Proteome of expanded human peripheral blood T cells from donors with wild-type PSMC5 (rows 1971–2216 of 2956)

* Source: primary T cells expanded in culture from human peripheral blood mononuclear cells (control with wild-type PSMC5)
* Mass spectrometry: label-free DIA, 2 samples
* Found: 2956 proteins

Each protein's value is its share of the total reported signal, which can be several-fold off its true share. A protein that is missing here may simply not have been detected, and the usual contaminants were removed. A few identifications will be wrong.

1971. Probable ATP-dependent RNA helicase DDX27 (DDX27)	33 ppm
1972. Rap1 GTPase-activating protein 2 (RAP1GAP2)	33 ppm
1973. Tapasin-related protein (TAPBPL)	33 ppm
1974. eIF5-mimic protein 1 (BZW2)	33 ppm
1975. GRIP1-associated protein 1 (GRIPAP1)	33 ppm
1976. 2-oxoisovalerate dehydrogenase subunit alpha, mitochondrial (BCKDHA)	33 ppm
1977. N-alpha-acetyltransferase 15, NatA auxiliary subunit (NAA15)	33 ppm
1978. Regulator of G-protein signaling 14 (RGS14)	33 ppm
1979. Ornithine aminotransferase, mitochondrial (OAT)	33 ppm
1980. TNF receptor-associated factor 1 (TRAF1)	33 ppm
1981. DNA mismatch repair protein Msh6 (MSH6)	33 ppm
1982. Signal-induced proliferation-associated protein 1 (SIPA1)	33 ppm
1983. Emerin (EMD)	32 ppm
1984. Nuclear cap-binding protein subunit 3 (NCBP3)	32 ppm
1985. Transcription elongation factor SPT6 (SUPT6H)	32 ppm
1986. Prenylcysteine oxidase 1 (PCYOX1)	32 ppm
1987. Peroxisomal acyl-coenzyme A oxidase 1 (ACOX1)	32 ppm
1988. Ubiquitin recognition factor in ER-associated degradation protein 1 (UFD1)	32 ppm
1989. Cyclin-G-associated kinase (GAK)	32 ppm
1990. DNA-directed RNA polymerase II subunit RPB1 (POLR2A)	32 ppm
1991. Rab11 family-interacting protein 1 (RAB11FIP1)	32 ppm
1992. C4b-binding protein alpha chain (C4BPA)	32 ppm
1993. Nuclear protein localization protein 4 homolog (NPLOC4)	32 ppm
1994. Large ribosomal subunit protein mL50 (MRPL50)	32 ppm
1995. Neutrophil cytosol factor 4 (NCF4)	32 ppm
1996. Protein kinase C eta type (PRKCH)	32 ppm
1997. Holocytochrome c-type synthase (HCCS)	32 ppm
1998. Nuclear pore complex protein Nup85 (NUP85)	32 ppm
1999. CCR4-NOT transcription complex subunit 3 (CNOT3)	32 ppm
2000. Cytochrome c oxidase assembly protein COX20, mitochondrial (COX20)	32 ppm
2001. Craniofacial development protein 1 (CFDP1)	32 ppm
2002. Bifunctional coenzyme A synthase (COASY)	32 ppm
2003. Exosome complex component RRP46 (EXOSC5)	31 ppm
2004. Peptidyl-prolyl cis-trans isomerase FKBP3 (FKBP3)	31 ppm
2005. Rab-like protein 3 (RABL3)	31 ppm
2006. Exosome complex component RRP42 (EXOSC7)	31 ppm
2007. Zinc finger protein ZPR1 (ZPR1)	31 ppm
2008. Importin-4 (IPO4)	31 ppm
2009. Ribose-5-phosphate isomerase (RPIA)	31 ppm
2010. Nuclear inhibitor of protein phosphatase 1 (PPP1R8)	31 ppm
2011. NADH dehydrogenase [ubiquinone] 1 beta subcomplex subunit 9 (NDUFB9)	31 ppm
2012. SWI/SNF complex subunit SMARCC1 (SMARCC1)	31 ppm
2013. Amidophosphoribosyltransferase (PPAT)	31 ppm
2014. Stromal cell-derived factor 2 (SDF2)	31 ppm
2015. Galectin-8 (LGALS8)	31 ppm
2016. ADP-ribosylation factor GTPase-activating protein 3 (ARFGAP3)	31 ppm
2017. Cytokine-like nuclear factor N-PAC (GLYR1)	31 ppm
2018. Methyl-CpG-binding domain protein 2 (MBD2)	31 ppm
2019. Vacuolar protein sorting-associated protein 37B (VPS37B)	31 ppm
2020. Gamma-soluble NSF attachment protein (NAPG)	31 ppm
2021. DNA-directed RNA polymerases I and III subunit RPAC1 (POLR1C)	31 ppm
2022. Reticulocalbin-1 (RCN1)	31 ppm
2023. Pre-mRNA-splicing factor RBM22 (RBM22)	31 ppm
2024. WD repeat-containing protein 43 (WDR43)	31 ppm
2025. Echinoderm microtubule-associated protein-like 3 (EML3)	31 ppm
2026. Erlin-2 (ERLIN2)	31 ppm
2027. AP-1 complex subunit sigma-2 (AP1S2)	31 ppm
2028. Caspase-4 (CASP4)	31 ppm
2029. Cullin-4A (CUL4A)	31 ppm
2030. Pleckstrin homology domain-containing family A member 2 (PLEKHA2)	31 ppm
2031. 26S proteasome non-ATPase regulatory subunit 10 (PSMD10)	31 ppm
2032. Transportin-2 (TNPO2)	31 ppm
2033. Cytosolic purine 5'-nucleotidase (NT5C2)	31 ppm
2034. DNA damage-binding protein 2 (DDB2)	30 ppm
2035. Zinc finger C3HC-type protein 1 (ZC3HC1)	30 ppm
2036. Spermine synthase (SMS)	30 ppm
2037. Di-N-acetylchitobiase (CTBS)	30 ppm
2038. SNW domain-containing protein 1 (SNW1)	30 ppm
2039. Proteasome adapter and scaffold protein ECM29 (ECPAS)	30 ppm
2040. Major prion protein (PRNP)	30 ppm
2041. Endoribonuclease LACTB2 (LACTB2)	30 ppm
2042. Transforming acidic coiled-coil-containing protein 3 (TACC3)	30 ppm
2043. Ribosomal biogenesis protein LAS1L (LAS1L)	30 ppm
2044. DNA-directed RNA polymerase II subunit RPB2 (POLR2B)	30 ppm
2045. ADP-ribosylhydrolase ARH1 (ADPRH)	30 ppm
2046. HCLS1-binding protein 3 (HS1BP3)	30 ppm
2047. Mothers against decapentaplegic homolog 2 (SMAD2)	30 ppm
2048. DNA-binding protein SATB1 (SATB1)	30 ppm
2049. Hypoxia-inducible factor 1-alpha inhibitor (HIF1AN)	30 ppm
2050. Butyrophilin subfamily 3 member A3 (BTN3A3)	30 ppm
2051. UBX domain-containing protein 7 (UBXN7)	30 ppm
2052. NADH dehydrogenase [ubiquinone] iron-sulfur protein 5 (NDUFS5)	30 ppm
2053. Aminoacyl tRNA synthase complex-interacting multifunctional protein 1 (AIMP1)	30 ppm
2054. Golgin subfamily A member 3 (GOLGA3)	30 ppm
2055. Nuclear pore complex protein Nup205 (NUP205)	30 ppm
2056. Exportin-5 (XPO5)	30 ppm
2057. Nucleus accumbens-associated protein 1 (NACC1)	30 ppm
2058. Eukaryotic translation initiation factor 2A (EIF2A)	29 ppm
2059. Inverted formin-2 (INF2)	29 ppm
2060. Semaphorin-4D (SEMA4D)	29 ppm
2061. Arginine/serine-rich coiled-coil protein 2 (RSRC2)	29 ppm
2062. Coiled-coil domain-containing protein 6 (CCDC6)	29 ppm
2063. Ribosomal protein S6 kinase alpha-5 (RPS6KA5)	29 ppm
2064. Metaxin-2 (MTX2)	29 ppm
2065. Arfaptin-1 (ARFIP1)	29 ppm
2066. Zinc finger CCCH domain-containing protein 18 (ZC3H18)	29 ppm
2067. MMS19 nucleotide excision repair protein homolog (MMS19)	29 ppm
2068. Ankyrin repeat domain-containing protein 13A (ANKRD13A)	29 ppm
2069. FAD synthase (FLAD1)	29 ppm
2070. Exosome complex component MTR3 (EXOSC6)	29 ppm
2071. Ras-related protein R-Ras2 (RRAS2)	29 ppm
2072. Acylphosphatase-2 (ACYP2)	29 ppm
2073. Large ribosomal subunit protein uL11m (MRPL11)	29 ppm
2074. Condensin complex subunit 1 (NCAPD2)	29 ppm
2075. Pleiotropic regulator 1 (PLRG1)	29 ppm
2076. Peroxisomal biogenesis factor 19 (PEX19)	29 ppm
2077. Mannose-6-phosphate isomerase (MPI)	29 ppm
2078. Phosphoserine phosphatase (PSPH)	29 ppm
2079. Lymphocyte function-associated antigen 3 (CD58)	28 ppm
2080. U5 small nuclear ribonucleoprotein TSSC4 (TSSC4)	28 ppm
2081. LIM domain and actin-binding protein 1 (LIMA1)	28 ppm
2082. Leucine-rich repeat-containing protein 47 (LRRC47)	28 ppm
2083. Lamina-associated polypeptide 2, isoform alpha (TMPO)	28 ppm
2084. DNA ligase 1 (LIG1)	28 ppm
2085. Toll-interacting protein (TOLLIP)	28 ppm
2086. EKC/KEOPS complex subunit TPRKB (TPRKB)	28 ppm
2087. Protein NipSnap homolog 3A (NIPSNAP3A)	28 ppm
2088. Nitric oxide synthase-interacting protein (NOSIP)	28 ppm
2089. 2'-5'-oligoadenylate synthase 2 (OAS2)	28 ppm
2090. Ras-related protein Rab-5A (RAB5A)	28 ppm
2091. C-Jun-amino-terminal kinase-interacting protein 4 (SPAG9)	28 ppm
2092. Transmembrane protein 263 (TMEM263)	28 ppm
2093. Acidic fibroblast growth factor intracellular-binding protein (FIBP)	28 ppm
2094. Phosphatidylinositol 4,5-bisphosphate 3-kinase catalytic subunit delta isoform (PIK3CD)	28 ppm
2095. Eukaryotic translation initiation factor 5B (EIF5B)	28 ppm
2096. Serine/threonine-protein kinase TAO3 (TAOK3)	28 ppm
2097. Ribosomal oxygenase 1 (RIOX1)	28 ppm
2098. AP-1 complex subunit sigma-1A (AP1S1)	28 ppm
2099. Dual specificity protein phosphatase 23 (DUSP23)	28 ppm
2100. Death domain-associated protein 6 (DAXX)	28 ppm
2101. Haloacid dehalogenase-like hydrolase domain-containing 5 (HDHD5)	28 ppm
2102. Cullin-2 (CUL2)	28 ppm
2103. RNA polymerase-associated protein LEO1 (LEO1)	28 ppm
2104. Nucleolar protein 56 (NOP56)	28 ppm
2105. Density-regulated protein (DENR)	28 ppm
2106. Integrator complex subunit 13 (INTS13)	28 ppm
2107. Protein Hook homolog 3 (HOOK3)	28 ppm
2108. Signal peptidase complex catalytic subunit SEC11C (SEC11C)	28 ppm
2109. Kelch-like ECH-associated protein 1 (KEAP1)	28 ppm
2110. Ribosome biogenesis protein BOP1 (BOP1)	28 ppm
2111. Tricarboxylate transport protein, mitochondrial (SLC25A1)	28 ppm
2112. 2',5'-phosphodiesterase 12 (PDE12)	28 ppm
2113. Peroxisomal membrane protein PEX14 (PEX14)	28 ppm
2114. Ketosamine-3-kinase (FN3KRP)	27 ppm
2115. Signal peptidase complex subunit 1 (SPCS1)	27 ppm
2116. Methylmalonate-semialdehyde/malonate-semialdehyde dehydrogenase [acylating], mitochondrial (ALDH6A1)	27 ppm
2117. N-terminal Xaa-Pro-Lys N-methyltransferase 1 (NTMT1)	27 ppm
2118. Transmembrane protein 70, mitochondrial (TMEM70)	27 ppm
2119. Phosphoribosyl pyrophosphate synthase-associated protein 1 (PRPSAP1)	27 ppm
2120. E3 ubiquitin-protein ligase ARIH1 (ARIH1)	27 ppm
2121. Protein BUD31 homolog (BUD31)	27 ppm
2122. Guanylate-binding protein 4 (GBP4)	27 ppm
2123. Large ribosomal subunit protein bL21m (MRPL21)	27 ppm
2124. Kinetochore protein Spc25 (SPC25)	27 ppm
2125. Lck-interacting transmembrane adapter 1 (LIME1)	27 ppm
2126. WD repeat-containing protein 36 (WDR36)	27 ppm
2127. Parafibromin (CDC73)	27 ppm
2128. Heat shock 70 kDa protein 13 (HSPA13)	27 ppm
2129. CDGSH iron-sulfur domain-containing protein 2 (CISD2)	27 ppm
2130. Poly(A)-specific ribonuclease PARN (PARN)	27 ppm
2131. Haloacid dehalogenase-like hydrolase domain-containing protein 3 (HDHD3)	27 ppm
2132. Deoxyhypusine hydroxylase (DOHH)	27 ppm
2133. Acyl-coenzyme A thioesterase THEM4 (THEM4)	27 ppm
2134. Negative elongation factor E (NELFE)	27 ppm
2135. Set1/Ash2 histone methyltransferase complex subunit ASH2 (ASH2L)	27 ppm
2136. V-type proton ATPase 116 kDa subunit a 3 (TCIRG1)	27 ppm
2137. Angio-associated migratory cell protein (AAMP)	27 ppm
2138. Lon protease homolog, mitochondrial (LONP1)	27 ppm
2139. Nuclear RNA export factor 1 (NXF1)	27 ppm
2140. Epsin-1 (EPN1)	27 ppm
2141. RalBP1-associated Eps domain-containing protein 1 (REPS1)	27 ppm
2142. E3 ubiquitin-protein ligase PPP1R11 (PPP1R11)	27 ppm
2143. NAD(P)H-hydrate epimerase (NAXE)	27 ppm
2144. Dolichyl-diphosphooligosaccharide--protein glycosyltransferase subunit STT3B (STT3B)	27 ppm
2145. Carbonic anhydrase 5B, mitochondrial (CA5B)	27 ppm
2146. ADP-ribosyl cyclase/cyclic ADP-ribose hydrolase 1 (CD38)	27 ppm
2147. SUZ RNA-binding domain-containing (SZRD1)	26 ppm
2148. Rho guanine nucleotide exchange factor 2 (ARHGEF2)	26 ppm
2149. Friend leukemia integration 1 transcription factor (FLI1)	26 ppm
2150. Lysophospholipase-like protein 1 (LYPLAL1)	26 ppm
2151. Ubiquitin-conjugating enzyme E2 C (UBE2C)	26 ppm
2152. STE20-like serine/threonine-protein kinase (SLK)	26 ppm
2153. Unconventional myosin-Ic (MYO1C)	26 ppm
2154. NADH dehydrogenase [ubiquinone] iron-sulfur protein 7, mitochondrial (NDUFS7)	26 ppm
2155. Alpha-taxilin (TXLNA)	26 ppm
2156. Ubiquitin-protein ligase E3A (UBE3A)	26 ppm
2157. Protein HEXIM1 (HEXIM1)	26 ppm
2158. E3 ubiquitin-protein ligase ARIH2 (ARIH2)	26 ppm
2159. Fructose-2,6-bisphosphatase TIGAR (TIGAR)	26 ppm
2160. A-kinase anchor protein 8-like (AKAP8L)	26 ppm
2161. N-alpha-acetyltransferase 50 (NAA50)	26 ppm
2162. SH2/SH3 adapter protein NCK1 (NCK1)	26 ppm
2163. Glycylpeptide N-tetradecanoyltransferase 1 (NMT1)	26 ppm
2164. SWI/SNF-related matrix-associated actin-dependent regulator of chromatin subfamily D member 2 (SMARCD2)	26 ppm
2165. Serine/threonine-protein phosphatase 4 regulatory subunit 1 (PPP4R1)	26 ppm
2166. FAS-associated factor 2 (FAF2)	26 ppm
2167. Mitogen-activated protein kinase kinase kinase 7 (MAP3K7)	26 ppm
2168. Negative elongation factor A (NELFA)	26 ppm
2169. Vacuolar protein sorting-associated protein 16 homolog (VPS16)	26 ppm
2170. Small acidic protein (SMAP)	26 ppm
2171. Overexpressed in colon carcinoma 1 protein (OCC1)	26 ppm
2172. E3 ubiquitin-protein ligase BRE1A (RNF20)	26 ppm
2173. Lariat debranching enzyme (DBR1)	26 ppm
2174. Isocitrate dehydrogenase [NAD] subunit beta, mitochondrial (IDH3B)	26 ppm
2175. Microtubule-associated protein 1S (MAP1S)	26 ppm
2176. Ribosomal oxygenase 2 (RIOX2)	26 ppm
2177. NAD-dependent protein deacetylase sirtuin-2 (SIRT2)	26 ppm
2178. 1,4-alpha-glucan-branching enzyme (GBE1)	26 ppm
2179. Exosome complex component RRP43 (EXOSC8)	26 ppm
2180. DNA polymerase delta catalytic subunit (POLD1)	26 ppm
2181. Protein C-ets-1 (ETS1)	26 ppm
2182. GRB10-interacting GYF protein 2 (GIGYF2)	26 ppm
2183. CCR4-NOT transcription complex subunit 9 (CNOT9)	25 ppm
2184. ADP-ribosylation factor-like protein 3 (ARL3)	25 ppm
2185. Tubulin-specific chaperone E (TBCE)	25 ppm
2186. 3'-5' exoribonuclease 1 (ERI1)	25 ppm
2187. 3-hydroxyisobutyryl-CoA hydrolase, mitochondrial (HIBCH)	25 ppm
2188. L-2-hydroxyglutarate dehydrogenase, mitochondrial (L2HGDH)	25 ppm
2189. Signal transducer and activator of transcription 2 (STAT2)	25 ppm
2190. DDB1- and CUL4-associated factor 7 (DCAF7)	25 ppm
2191. Golgi-associated PDZ and coiled-coil motif-containing protein (GOPC)	25 ppm
2192. Coiled-coil domain-containing protein 97 (CCDC97)	25 ppm
2193. Immediate early response 3-interacting protein 1 (IER3IP1)	25 ppm
2194. Lambda-crystallin homolog (CRYL1)	25 ppm
2195. CAP-Gly domain-containing linker protein 1 (CLIP1)	25 ppm
2196. Vacuolar protein sorting-associated protein 11 homolog (VPS11)	25 ppm
2197. Deoxycytidylate deaminase (DCTD)	25 ppm
2198. BLOC-1-related complex subunit 6 (BORCS6)	25 ppm
2199. Iron-sulfur cluster assembly enzyme ISCU (ISCU)	25 ppm
2200. Armadillo repeat-containing protein 6 (ARMC6)	25 ppm
2201. Chromatin target of PRMT1 protein (CHTOP)	25 ppm
2202. Prostaglandin E synthase 2 (PTGES2)	25 ppm
2203. NFU1 iron-sulfur cluster scaffold homolog, mitochondrial (NFU1)	25 ppm
2204. SPRY domain-containing protein 4 (SPRYD4)	25 ppm
2205. Negative elongation factor B (NELFB)	25 ppm
2206. Ran guanine nucleotide release factor (RANGRF)	25 ppm
2207. Syntaxin-7 (STX7)	25 ppm
2208. Nucleoside diphosphate kinase 3 (NME3)	25 ppm
2209. Cysteine--tRNA ligase, cytoplasmic (CARS1)	25 ppm
2210. Dual specificity mitogen-activated protein kinase kinase 4 (MAP2K4)	25 ppm
2211. Interferon-induced, double-stranded RNA-activated protein kinase (EIF2AK2)	25 ppm
2212. SAM domain-containing protein SAMSN-1 (SAMSN1)	25 ppm
2213. Heterogeneous nuclear ribonucleoprotein L-like (HNRNPLL)	25 ppm
2214. Caspase-7 (CASP7)	25 ppm
2215. Glutathione peroxidase 3 (GPX3)	25 ppm
2216. Protein canopy homolog 3 (CNPY3)	25 ppm